Staphylococcus aureus-conditioned medium and lipid mediator release by female mouse bone marrow-derived macrophages

Macrophages were derived from the bone marrow of female wild-type mice. They were exposed for 3 h to medium conditioned by Staphylococcus aureus (SACM) or left unstimulated in a calcium-containing buffer. S. aureus toxins in such medium trigger phospholipase activity in macrophages, which liberates polyunsaturated fatty acids from membranes for conversion into prostanoids and other oxylipins. Free fatty acids and their oxygenated products were measured in the supernatants.

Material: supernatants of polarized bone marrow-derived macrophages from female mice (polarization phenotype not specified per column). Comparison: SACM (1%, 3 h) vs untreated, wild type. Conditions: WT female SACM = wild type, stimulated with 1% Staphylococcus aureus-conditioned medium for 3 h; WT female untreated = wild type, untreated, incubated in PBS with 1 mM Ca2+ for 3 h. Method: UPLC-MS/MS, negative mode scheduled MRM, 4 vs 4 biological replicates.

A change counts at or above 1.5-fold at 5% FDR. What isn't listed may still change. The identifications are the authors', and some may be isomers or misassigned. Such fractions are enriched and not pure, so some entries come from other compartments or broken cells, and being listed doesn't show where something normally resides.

Of 24 compounds tested, 20 were higher and none lower in “WT female SACM” than in “WT female untreated”.

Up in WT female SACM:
{"compound": "Docosapentaenoic acid", "factor": "37-fold"}
{"compound": "Arachidonic acid", "factor": "25-fold"}
{"compound": "DHA", "factor": "24-fold"}
{"compound": "EPA", "factor": "22-fold"}
{"compound": "14-HDHA", "factor": "15-fold"}
{"compound": "TXB2", "factor": "15-fold"}
{"compound": "15-Keto-PGE2", "factor": "7.5-fold"}
{"compound": "11-HETE", "factor": "6.5-fold"}
{"compound": "4-HDHA (tentative)", "factor": "6.4-fold"}
{"compound": "PGF2alpha", "factor": "5.7-fold"}
{"compound": "15-HETE", "factor": "5.5-fold"}
{"compound": "PGE2", "factor": "4.6-fold"}
{"compound": "PGE1", "factor": "3.7-fold"}
{"compound": "PGD2", "factor": "3.4-fold"}
{"compound": "5-HEPE", "factor": "3.2-fold"}
{"compound": "12-HEPE", "factor": "2.9-fold"}
{"compound": "7-HDHA (tentative)", "factor": "2.7-fold"}
{"compound": "11-HEPE", "factor": "2.6-fold"}
{"compound": "15-HEPE", "factor": "2.4-fold"}
{"compound": "18-HEPE", "factor": "1.6-fold"}

The largest rises are in the free fatty acids docosapentaenoic acid, arachidonic acid, DHA and EPA, consistent with broad release of these acids from membrane lipids. Cyclooxygenase products such as TXB2, PGE2 and PGF2alpha rise less steeply. The polarization state of the macrophages is not specified.